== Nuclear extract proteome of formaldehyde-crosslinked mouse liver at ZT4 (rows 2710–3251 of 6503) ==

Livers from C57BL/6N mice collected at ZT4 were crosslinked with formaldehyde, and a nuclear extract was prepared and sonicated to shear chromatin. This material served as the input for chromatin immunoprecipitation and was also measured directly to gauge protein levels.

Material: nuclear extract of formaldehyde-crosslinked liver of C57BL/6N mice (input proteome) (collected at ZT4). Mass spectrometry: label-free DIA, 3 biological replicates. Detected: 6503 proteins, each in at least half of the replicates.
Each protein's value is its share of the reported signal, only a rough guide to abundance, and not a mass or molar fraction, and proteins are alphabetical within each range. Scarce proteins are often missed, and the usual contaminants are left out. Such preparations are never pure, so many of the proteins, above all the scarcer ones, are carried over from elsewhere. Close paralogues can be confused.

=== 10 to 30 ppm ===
1600014C10Rik; A1bg: usual location: secreted; Aamp; Aasdhppt: usual location: cytoplasm and cytosol; Aatf: usual location: nucleus and nucleolus; Abcc3: usual location: basolateral cell membrane and basal cell membrane; Abcf3; Abhd5: usual location: cytoplasm and lipid droplet; Acbd3: usual location: Golgi and mitochondrion; Acmsd; Acot9: usual location: mitochondrion; Acy3: usual location: apical cell membrane and cytoplasm; Add3: usual location: cytoplasm and cytoskeleton; Adss2: usual location: cytoplasm and mitochondrion; Afg1l: usual location: mitochondrion; Agk: usual location: mitochondrion; Ago2: usual location: cytoplasm and p-body; Akr1c20; Akt2: usual location: cytoplasm and nucleus; Aldh1a2: usual location: cytoplasm; Ambp: usual location: secreted and endoplasmic reticulum; Amfr: usual location: endoplasmic reticulum; Anapc5: usual location: nucleus and cytoplasm; Angptl3: usual location: secreted and cell projection; Ankhd1; Ankle2: usual location: endoplasmic reticulum; Anks3: usual location: cell projection and cilium; Anxa11: usual location: cytoplasm and melanosome.
Apc2: usual location: cytoplasm and cytoskeleton; Arap1: usual location: cytoplasm and Golgi; Arfip1: usual location: Golgi; Arhgap12; Arhgap35: usual location: cytoplasm and cytoskeleton; Arhgap45: usual location: cytoplasm and cell projection; Arhgdia: usual location: cytoplasm; Arhgef7: usual location: cell junction and focal adhesion; Arih1: usual location: cytoplasm and nucleus; Arl6ip1: usual location: endomembrane system and endoplasmic reticulum; Arl6ip4: usual location: nucleus and nucleolus; Arpp19: usual location: cytoplasm; Arvcf: usual location: cell junction and adherens junction; Ascc2: usual location: nucleus; Aspscr1: usual location: endomembrane system and endoplasmic reticulum; Atg12: usual location: cytoplasm and preautophagosomal structure membrane; Atg7: usual location: cytoplasm and preautophagosomal structure; Atp1a2: usual location: membrane and cell membrane; Atp6v1g1: usual location: apical cell membrane; Baiap2l1: usual location: cytoplasm and cytoskeleton; Bckdk: usual location: mitochondrion; Bin1: usual location: nucleus and cytoplasm; Birc6: usual location: Golgi and endosome; Bloc1s5; Bola1: usual location: mitochondrion; Bpgm; Brd2: usual location: nucleus and chromosome; Bri3bp: usual location: mitochondrion.
Bsdc1; C2cd2l: usual location: endoplasmic reticulum and cell membrane; Ca8; Cab39l; Camsap3: usual location: cytoplasm and cytoskeleton; Capns1: usual location: cytoplasm and cell membrane; Cars2: usual location: mitochondrion; Ccdc51: usual location: mitochondrion; Ccdc93: usual location: early endosome; Ccnk: usual location: nucleus; Cd38: usual location: membrane; Cd81: usual location: cell membrane and basolateral cell membrane; Cdc16; Cdc40: usual location: nucleus; Cdk12: usual location: nucleus; Cdk2ap1: usual location: nucleus and chromosome; Cdk5: usual location: nucleus and cytoplasm; Cdk9: usual location: nucleus and cytoplasm; Cdv3: usual location: cytoplasm; Cemip2: usual location: cell membrane; Cep170b: usual location: cytoplasm and cytoskeleton; Cep350: usual location: cytoplasm and cytoskeleton; Ces2a: usual location: microsome; Ces2e: usual location: microsome; Chchd4: usual location: mitochondrion; Cirbp: usual location: nucleus and nucleoplasm; Ckap5: usual location: cytoplasm and cytoskeleton; Clasrp: usual location: nucleus and nucleoplasm.
Clec16a: usual location: endosome membrane and lysosome; Clec4g: usual location: cell membrane; Clptm1: usual location: membrane; Cmpk2: usual location: mitochondrion; Cnot1: usual location: cytoplasm and p-body; Cog2: usual location: Golgi; Col1a2: usual location: secreted and extracellular space; Colgalt1: usual location: endoplasmic reticulum; Coq3: usual location: mitochondrion; Cox16: usual location: mitochondrion; Cpeb4: usual location: cytoplasm and cell projection; Cpn2: usual location: secreted; Cpsf2: usual location: nucleus; Cradd: usual location: cytoplasm and nucleus; Crk: usual location: cytoplasm and cell membrane; Cryl1: usual location: cytoplasm; Cryzl1: usual location: early endosome; Ctbp2: usual location: nucleus and synapse; Ctdsp1: usual location: nucleus; Ctr9: usual location: nucleus; Ctsl: usual location: lysosome and apical cell membrane; Cul3: usual location: nucleus and Golgi; Cul4b: usual location: cytoplasm and nucleus; Cul5: usual location: nucleus; Cwc22: usual location: nucleus; Cwc25: usual location: nucleus; Cwf19l1; Cxadr: usual location: cell membrane and basolateral cell membrane.
Cybc1: usual location: endoplasmic reticulum; Dcaf7: usual location: cytoplasm and nucleus; Dcps: usual location: cytoplasm and nucleus; Dctn6: usual location: cytoplasm and cytoskeleton; Ddx19a: usual location: cytoplasm and nucleus; Ddx41: usual location: nucleus and cytoplasm; Ddx56: usual location: nucleus and nucleolus; Dennd4a; Denr: usual location: cytoplasm; Derl1: usual location: endoplasmic reticulum; Dhrs11: usual location: secreted; Dhrs7b: usual location: endoplasmic reticulum; Dhx38; Dlg3; Dmap1: usual location: nucleus and cytoplasm; Dnajb1: usual location: cytoplasm and nucleus; Dnajb12: usual location: endoplasmic reticulum and nucleus; Dnajc13; Dnajc19: usual location: mitochondrion; Dnajc2: usual location: nucleus and cytoplasm; Dnajc22: usual location: membrane; Dnajc7: usual location: cytoplasm and nucleus; Dpf2: usual location: nucleus and cytoplasm; Dpysl5: usual location: cytoplasm; Dtymk; Ebag9: usual location: Golgi; Ecm1: usual location: secreted and extracellular space; Edc4: usual location: cytoplasm and p-body.
Eif2b3; Elmo3: usual location: cytoplasm; Emc6: usual location: endoplasmic reticulum; Emd: usual location: nucleus; Endod1: usual location: secreted; Epm2aip1: usual location: endoplasmic reticulum; Erbb3: usual location: membrane; Erbin: usual location: cell junction and hemidesmosome; Erlec1: usual location: endoplasmic reticulum; Erlin2: usual location: endoplasmic reticulum; Ero1a: usual location: endoplasmic reticulum and Golgi; Erp29: usual location: endoplasmic reticulum and melanosome; Esrra: usual location: nucleus and cytoplasm; Eva1a: usual location: endoplasmic reticulum and lysosome; Evl: usual location: cytoplasm and cytoskeleton; Evpl: usual location: cell junction and desmosome; Exoc4: usual location: midbody and midbody ring; Exoc6: usual location: cytoplasm and perinuclear region; Exoc7: usual location: cytoplasm and cytosol; F12: usual location: secreted; Fabp2: usual location: cytoplasm; Fabp4: usual location: cytoplasm and nucleus; Fam114a1: usual location: cytoplasm; Fam114a2; Fam83h: usual location: cytoplasm and cytoskeleton; Fars2: usual location: mitochondrion; Fen1: usual location: nucleus and nucleolus; Fgd4: usual location: cytoplasm and cytoskeleton.
Fhit: usual location: cytoplasm and nucleus; Fhl1: usual location: cytoplasm and nucleus; Fkbp2: usual location: endoplasmic reticulum; Flii: usual location: nucleus and cytoplasm; Fn3krp; Foxa2: usual location: nucleus and cytoplasm; Frg1: usual location: nucleus and cajal body; Fscn1: usual location: cytoplasm and cytosol; Gadd45gip1: usual location: mitochondrion and nucleus; Gapvd1: usual location: membrane and endosome; Gars1: usual location: cytoplasm and mitochondrion; Gatad2b: usual location: nucleus and chromosome; Gcc1: usual location: cytoplasm and Golgi; Gcc2: usual location: cytoplasm and Golgi; Gfra1: usual location: cell membrane and Golgi; Gga1: usual location: Golgi and endosome membrane; Gimap5: usual location: lysosome and endosome; Glt1d1: usual location: secreted; Gm4756; Gmppa: usual location: cytoplasm; Gmppb: usual location: cytoplasm; Gng5: usual location: cell membrane; Golga5: usual location: Golgi; Gosr2: usual location: Golgi and endoplasmic reticulum; Got1: usual location: cytoplasm; Gpd2: usual location: mitochondrion; Gsr: usual location: mitochondrion and cytoplasm; Gstm4: usual location: cytoplasm.
Gstm7: usual location: cytoplasm; Gstp3; Gtf2e2: usual location: nucleus; Gtf2h3: usual location: nucleus; Gtpbp1: usual location: cytoplasm; Guk1: usual location: photoreceptor inner segment and cytoplasm; H2-Eb1: usual location: membrane; Hamp: usual location: secreted; Hcls1: usual location: mitochondrion; Heatr1; Hectd1; Herc4: usual location: cytoplasm and cytosol; Herpud1: usual location: endoplasmic reticulum; Hexa: usual location: lysosome; Hm13: usual location: endoplasmic reticulum and membrane; Hmg20a: usual location: nucleus; Hmgcs1: usual location: cytoplasm; Hnf1a: usual location: nucleus; Hook1: usual location: cytoplasm and cytoskeleton; Hs1bp3; Hscb: usual location: cytoplasm and mitochondrion; Hspa14: usual location: cytoplasm and cytosol; Hsph1: usual location: cytoplasm and nucleus; Ifi35: usual location: cytoplasm and nucleus; Ifit1: usual location: cytoplasm; Ifitm3: usual location: cell membrane and late endosome membrane; Ift22: usual location: cell projection and cilium; Igf2r: usual location: Golgi and endosome membrane.
Igfbp4: usual location: secreted; Igfbp7: usual location: secreted; Igha; Ighg2c; Impdh2: usual location: cytoplasm and nucleus; Insr: usual location: cell membrane and recycling endosome membrane; Ints1: usual location: nucleus; Ints14: usual location: nucleus; Irf3: usual location: cytoplasm and nucleus; Isy1: usual location: nucleus; Itga5: usual location: cell membrane and cell junction; Itga8: usual location: membrane and cell membrane; Kank1: usual location: cytoplasm and cell cortex; Kmo: usual location: mitochondrion; L3hypdh; Lamtor3: usual location: late endosome membrane; Larp7: usual location: nucleus and nucleoplasm; Lgals3bp: usual location: secreted and extracellular space; Lgals8: usual location: cytoplasmic vesicle and cytoplasm; Limd1: usual location: cytoplasm and nucleus; Lmf2: usual location: endoplasmic reticulum; Lrba: usual location: cell membrane and endoplasmic reticulum; Lsm6: usual location: cytoplasm and nucleus; Lum: usual location: secreted and extracellular space; Lurap1l; Lyn: usual location: cell membrane and nucleus; Maco1: usual location: rough endoplasmic reticulum membrane and nucleus; Macroh2a2: usual location: nucleus and chromosome.
Mad1l1: usual location: nucleus and chromosome; Mbl2: usual location: secreted; Mblac2: usual location: endoplasmic reticulum and cell membrane; Mbnl2: usual location: nucleus and cytoplasm; Mcrip1: usual location: nucleus and cytoplasm; Mcrip2: usual location: cytoplasm and stress granule; Mdp1; Mesd: usual location: endoplasmic reticulum; Micos13: usual location: mitochondrion; Micu1: usual location: mitochondrion; Miox: usual location: cytoplasm; Mkrn2: usual location: cytoplasm and nucleus; Mlx: usual location: cytoplasm and nucleus; Mms19: usual location: nucleus and cytoplasm; Mndal: usual location: nucleus; Morf4l1: usual location: nucleus; Mpv17: usual location: mitochondrion; Mrpl11: usual location: mitochondrion; Mrpl19: usual location: mitochondrion; Mrpl28: usual location: mitochondrion; Mrpl32: usual location: mitochondrion; Mrpl40: usual location: mitochondrion; Mrpl41: usual location: mitochondrion; Mrpl49: usual location: mitochondrion; Mrps10: usual location: mitochondrion; Mrps15: usual location: mitochondrion; Mrps18a: usual location: mitochondrion; Mrps33: usual location: mitochondrion.
Mtfp1: usual location: mitochondrion; Mtor: usual location: lysosome and endoplasmic reticulum; Mtrfr: usual location: mitochondrion; Mug2: usual location: secreted; Myo1d: usual location: cytoplasm and perikaryon; Naaladl2; Naprt: usual location: cytoplasm and cytosol; Ncbp1: usual location: nucleus and cytoplasm; Ncbp3: usual location: nucleus and cytoplasm; Ncoa2: usual location: nucleus; Ncoa5: usual location: nucleus; Ndel1: usual location: cytoplasm and cytoskeleton; Ndufaf1: usual location: mitochondrion; Ndufaf6: usual location: mitochondrion; Ndufaf7: usual location: mitochondrion; Ndufs7: usual location: mitochondrion; Neb; Nemf: usual location: cytoplasm and cytosol; Nfix: usual location: nucleus; Nfkb1: usual location: cytoplasm and nucleus; Nhlrc2: usual location: cytoplasm and cytosol; Nipsnap3b: usual location: cytoplasm and cytosol; Nol8: usual location: nucleus and nucleolus; Nostrin: usual location: cell membrane and cytoplasmic vesicle; Notch3: usual location: cell membrane and nucleus; Npepps: usual location: cytoplasm and cytosol; Nphs1: usual location: cell membrane; Nubp2: usual location: nucleus and cytoplasm.
Nup107: usual location: nucleus and nuclear pore complex; Nup85: usual location: nucleus and nuclear pore complex; Oasl1: usual location: nucleus and nucleolus; Ogdhl; Optn: usual location: cytoplasm and perinuclear region; Osbpl8: usual location: endoplasmic reticulum and nucleus; Otud4: usual location: cytoplasm and nucleus; Otulin: usual location: cytoplasm; P2rx4: usual location: cell membrane and lysosome; Paf1: usual location: nucleus; Paics; Pak2: usual location: cytoplasm and nucleus; Pakap: usual location: apical cell membrane; Parp12: usual location: nucleus and Golgi; Parp3: usual location: nucleus and chromosome; Pcif1: usual location: nucleus; Pcnp: usual location: nucleus; Pde12: usual location: mitochondrion; Pelp1: usual location: nucleus and nucleolus; Pex16: usual location: peroxisome; Pfdn1; Pfdn5: usual location: nucleus; Pgghg; Pgm3; Pgpep1: usual location: cytoplasm; Phactr4: usual location: cytoplasm and cell projection; Phax: usual location: nucleus and nucleoplasm; Pid1: usual location: cytoplasm.
Pip4k2a: usual location: cell membrane and nucleus; Plcg1: usual location: cell projection and lamellipodium; Pnpla8: usual location: endoplasmic reticulum and mitochondrion; Polr1d: usual location: nucleus and nucleolus; Polr2c: usual location: nucleus; Polr2f: usual location: nucleus and nucleolus; Polr2i: usual location: nucleus and nucleolus; Polr2j: usual location: nucleus; Ppfia1; Ppfibp2; Ppig: usual location: nucleus; Ppl: usual location: cell junction and desmosome; Ppme1; Pqbp1: usual location: nucleus and cytoplasmic granule; Prg2: usual location: secreted; Prkaa1: usual location: cytoplasm and nucleus; Prkab1; Prp4k: usual location: nucleus and chromosome; Prpf31: usual location: nucleus and cajal body; Prpf40b: usual location: nucleus; Prxl2b: usual location: cytoplasm and cytosol; Psma2: usual location: cytoplasm and nucleus; Psmb5: usual location: cytoplasm and nucleus; Psmb8: usual location: cytoplasm and nucleus; Ptbp2: usual location: nucleus; Ptp4a2: usual location: cell membrane and early endosome; Ptpa: usual location: cytoplasm and nucleus; Ptprf: usual location: membrane.
Pygm; UPF0561 protein C2orf68 homolog (Q149G0); UPF0598 protein C8orf82 homolog (Q8VE95); Ashwin (Q922M7): usual location: nucleus; Rab5b: usual location: cell membrane and early endosome membrane; Rabggta; Rala: usual location: cell membrane and cleavage furrow; Ralb: usual location: cell membrane and midbody; Rbfox2: usual location: nucleus and cytoplasm; Rbm27: usual location: cytoplasm and nucleus; Rbm28: usual location: nucleus and nucleolus; Rbm33: usual location: nucleus and cytoplasm; Rbp4: usual location: secreted; Rcn2: usual location: endoplasmic reticulum; Rdh10: usual location: microsome membrane and endoplasmic reticulum; Rdh13: usual location: mitochondrion; Relch: usual location: recycling endosome and Golgi; Repin1: usual location: nucleus and cytoplasm; Reps2: usual location: cytoplasm; Rhot1: usual location: mitochondrion; Rilp: usual location: late endosome membrane and lysosome; Rnaset2a/Rnaset2b: usual location: secreted and lysosome; Rnf2: usual location: nucleus and cytoplasm; Rnpc3: usual location: nucleus; Rnpep: usual location: secreted; Robo1: usual location: cell membrane and cell projection; rp9: usual location: nucleus; Rpa3: usual location: nucleus.
Rps6ka1: usual location: nucleus and cytoplasm; Rptor: usual location: cytoplasm and lysosome; Rpusd3: usual location: mitochondrion; Rreb1: usual location: nucleus; Rrp15; Rrs1: usual location: nucleus and nucleolus; Rtn4: usual location: endoplasmic reticulum and cell membrane; Rtn4ip1: usual location: mitochondrion; Rtp4: usual location: membrane and cytoplasm; Rufy3: usual location: cytoplasm and endomembrane system; Rwdd1; Sars2: usual location: mitochondrion; Sart3: usual location: nucleus and nucleoplasm; Scaf1: usual location: nucleus; Scpep1: usual location: secreted; Sdc2: usual location: membrane; Sdhaf1: usual location: mitochondrion; Sdhaf2: usual location: mitochondrion; Sec24b; Selenof: usual location: endoplasmic reticulum; Selenos: usual location: endoplasmic reticulum and cytoplasm; Selenot: usual location: endoplasmic reticulum; Septin10: usual location: cytoplasm and cytoskeleton; Septin4: usual location: cytoplasm and cell projection; Serf2; Serpina1b: usual location: secreted; Serpinb1a: usual location: secreted and cytoplasm; Serpinb9.
Serpinf2: usual location: secreted; Serping1: usual location: secreted; Sgce: usual location: cell membrane and sarcolemma; Sgf29: usual location: nucleus; Sgk2: usual location: cytoplasm and nucleus; Shoc2: usual location: cytoplasm and nucleus; Shtn1: usual location: perikaryon and cell projection; Skic3: usual location: cytoplasm and nucleus; Skt: usual location: cytoplasm and cytoskeleton; Slc22a19: usual location: apical cell membrane; Slc25a25: usual location: mitochondrion; Slc30a1: usual location: cell membrane and basolateral cell membrane; Slc4a1: usual location: cell membrane and basolateral cell membrane; Slc7a2: usual location: cell membrane; Slco1a4: usual location: cell membrane; Slk: usual location: cytoplasm; Slu7: usual location: nucleus and cytoplasm; Smchd1: usual location: chromosome; Smndc1: usual location: nucleus and cajal body; Smyd5: usual location: cytoplasm; Snap47: usual location: endomembrane system and cytoplasm; Sntb2: usual location: membrane and cytoplasmic vesicle; Spag9: usual location: cytoplasm and perinuclear region; Spart: usual location: cytoplasm and midbody; Spast: usual location: membrane and endoplasmic reticulum; Spta1: usual location: cytoplasm and cytoskeleton; Sptb: usual location: cytoplasm and cytoskeleton; Srgap2: usual location: cell membrane and cell projection.
Srm; Srp19; Srpk1: usual location: cytoplasm and nucleus; Ssbp1: usual location: mitochondrion; Ssu72: usual location: nucleus and cytoplasm; Stab2: usual location: cytoplasm and cell membrane; Stag2: usual location: nucleus and chromosome; Stam2: usual location: cytoplasm and early endosome membrane; Stambp: usual location: nucleus and membrane; Stard13: usual location: cytoplasm and membrane; Stat2: usual location: cytoplasm and nucleus; Steap4: usual location: cell membrane and Golgi; Stim2: usual location: endoplasmic reticulum; Strn4: usual location: cytoplasm and membrane; Stx17: usual location: endoplasmic reticulum and smooth endoplasmic reticulum membrane; Stx18: usual location: endoplasmic reticulum and Golgi; Stxbp2; Supt16h: usual location: nucleus and chromosome; Sympk: usual location: cytoplasm and cytoskeleton; Syne2: usual location: nucleus and sarcoplasmic reticulum membrane; Taf5: usual location: nucleus; Tagln2; Taldo1: usual location: nucleus and cytoplasm; Tbc1d15: usual location: cytoplasm; Tbca: usual location: cytoplasm and cytoskeleton; Tbcb: usual location: cytoplasm and cytoskeleton; Tcea1: usual location: nucleus; Tcf4: usual location: nucleus.
Tha1; Thoc2: usual location: nucleus and cytoplasm; Thoc6: usual location: nucleus; Tinagl1: usual location: secreted; Tiprl: usual location: cytoplasm; Tlk2: usual location: nucleus and nucleoplasm; Tmem33: usual location: endoplasmic reticulum and melanosome; Tnpo3: usual location: nucleus and cytoplasm; Tns3: usual location: cell junction and focal adhesion; Tom1l1: usual location: Golgi and endosome membrane; Tomm34: usual location: cytoplasm and mitochondrion; Tor1a: usual location: endoplasmic reticulum and nucleus; Tor1b: usual location: endoplasmic reticulum and nucleus; Tpk1; Tpp2: usual location: cytoplasm and nucleus; Tppp: usual location: Golgi and cytoplasm; Trafd1; Trappc3: usual location: Golgi and endoplasmic reticulum; Trim14: usual location: mitochondrion and cytoplasmic vesicle; Trim65: usual location: cytoplasm; Trip11; Trmt5: usual location: mitochondrion and nucleus; Tstd1; Tstd3; Uba7: usual location: cytoplasm and nucleus; Ube2f; Ube2g1; Ube2l6.
Ube4a: usual location: cytoplasm; Ubp1: usual location: nucleus; Ubr2: usual location: nucleus and chromosome; Uck1; Usp19: usual location: endoplasmic reticulum; Usp24; Vamp3: usual location: early endosome membrane and recycling endosome membrane; Vars2: usual location: mitochondrion; Vbp1: usual location: cytoplasm and nucleus; Vcpip1: usual location: nucleus and cytoplasm; Vill; Vps13a: usual location: mitochondrion and endoplasmic reticulum; Vps26b: usual location: cytoplasm and membrane; Vps33a: usual location: cytoplasmic vesicle and late endosome membrane; Vrk3: usual location: nucleus and cytoplasm; Vti1b: usual location: early endosome membrane and late endosome membrane; Vwf: usual location: secreted and extracellular space; Wac: usual location: nucleus; Wapl: usual location: nucleus and chromosome; Wdr26: usual location: cytoplasm and nucleus; Wdr43: usual location: nucleus and nucleolus; Wdr48: usual location: nucleus and cytoplasm; Wdr82: usual location: nucleus and chromosome; Xaf1: usual location: cytoplasm and nucleus; Xpnpep3: usual location: mitochondrion and cytoplasm; Xpo7: usual location: cytoplasm and nucleus; Xrcc6: usual location: nucleus and chromosome; Ypel5: usual location: nucleus and cytoplasm.
Zbtb7a: usual location: nucleus; Zc3h11a: usual location: nucleus; Zeb2: usual location: nucleus and chromosome; Zfand1: usual location: cytoplasm and stress granule; Zfyve1: usual location: Golgi and endoplasmic reticulum; Zhx3: usual location: nucleus; Znf385a: usual location: cytoplasm and nucleus; Znf598: usual location: cytoplasm and cytosol; Znf830: usual location: nucleus and chromosome; Zw10: usual location: cytoplasm and endoplasmic reticulum.